# Arabidopsis thaliana AGD8 – Probable ADP-ribosylation factor GTPase-activating protein AGD8

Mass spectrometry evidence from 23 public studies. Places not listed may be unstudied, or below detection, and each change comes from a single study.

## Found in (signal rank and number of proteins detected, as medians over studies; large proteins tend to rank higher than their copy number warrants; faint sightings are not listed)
• root [#1600 of 6600 (5 studies, 1100 to 3600)]
• cell suspension culture [#1600 of 4800 (1 study)]
• seedling [#2000 of 5600 (8 studies, middle half 1200 to 2800)]
• rosette [#1800 of 3800 (3 studies, 1700 to 2200)]
• whole plant [#2300 of 4600 (4 studies, 1500 to 3100)]
• leaf epidermis [#2500 of 3700 (1 study)]
• shoot [#3100 of 4400 (3 studies, 1500 to 3200)]

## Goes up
• Arabidopsis thaliana Col-0 plants; nitrogen starvation vs control with nitrogen: 1.6× (n=4)
• Arabidopsis thaliana plants; nitrogen starvation vs control with nitrogen, in atg7 knockout: 1.8× (n=4)

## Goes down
• whole seedlings of Arabidopsis thaliana Col-0 grown 3 days in the dark; 24 h white light vs 0 h (etiolated): 1.8× (n=3)
• whole seedlings of Arabidopsis thaliana Col-0 grown 3 days in the dark; 48 h white light vs 0 h (etiolated): 2.2× (n=3)
• whole seedlings of Arabidopsis thaliana Col-0 grown 3 days in the dark; 72 h white light vs 0 h (etiolated): 2× (n=3)
• whole seedlings of Arabidopsis thaliana Col-0 grown 3 days in the dark; 96 h white light vs 0 h (etiolated): 1.8× (n=3)

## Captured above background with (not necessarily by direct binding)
• transgenic Arabidopsis thaliana seedlings expressing TurboID fusions, grown 16 days on 14N or 15N medium; BIN2-YFP-TurboID vs YFP-YFP-TurboID proximity labeling: 7.4× (n=2)
• streptavidin pull-downs from 5-day-old Arabidopsis thaliana whole seedlings; TurboID-YFP-LTI6b pull-down vs no-bait background control, in Col-0: quantified only in Col-0 LTI6b bait (n=3)
• streptavidin pull-downs from 5-day-old Arabidopsis thaliana whole seedlings; TurboID-YFP-LTI6b pull-down vs no-bait background control, in cesa3je5: quantified only in je5 LTI6b bait (n=3)
• streptavidin pull-downs of biotinylated proteins from five-day-old Arabidopsis thaliana seedlings; TurboID-YFP-REM1.2 vs Col-0 without TurboID, both in control medium: quantified only in REM1.2 control (n=3)